# Danio rerio muc2.1 (Mucin-5B)

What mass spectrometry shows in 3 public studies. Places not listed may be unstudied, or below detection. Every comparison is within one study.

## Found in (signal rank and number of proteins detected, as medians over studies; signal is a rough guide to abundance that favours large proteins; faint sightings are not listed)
- gastrointestinal tract; no. 23 of 1700 (1 study)
- liver; no. 130 of 700 (1 study)
- sperm; no. 2300 of 4700 (1 study)